== Kcnt1 (Potassium channel subfamily T member 1), Rattus norvegicus [Q9Z258] ==

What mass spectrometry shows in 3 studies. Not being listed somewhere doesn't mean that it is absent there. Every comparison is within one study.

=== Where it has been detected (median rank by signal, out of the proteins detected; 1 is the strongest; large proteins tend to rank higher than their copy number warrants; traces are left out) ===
- cerebellum molecular layer; no. 2900 of 5100 (1 study)
- frontal cortex; no. 4100 of 6700 (1 study)

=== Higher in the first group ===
- NHE6 knockout vs wild type, in hippocampus of 8.5-month-old male rats: 1.4-fold (n=7)